WYL domain-containing protein (SCO1636) in Streptomyces coelicolor

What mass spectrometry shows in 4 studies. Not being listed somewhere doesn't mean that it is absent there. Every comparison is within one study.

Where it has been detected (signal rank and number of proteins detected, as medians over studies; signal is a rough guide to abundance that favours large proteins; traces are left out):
cultured cells [rank 890 of 1900 (4 studies, 660 to 1300)]

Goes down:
strain 2H1I vs wild type [Streptomyces coelicolor colonies grown on SFM agar]: 3.6x (n=3)
strain 8H1B vs wild type [Streptomyces coelicolor colonies grown on SFM agar]: 2.4x (n=3)
strain 9H1A vs wild type [Streptomyces coelicolor colonies grown on SFM agar]: 4.1x (n=3)
strain 9H1B vs wild type [Streptomyces coelicolor colonies grown on SFM agar]: 2.5x (n=3)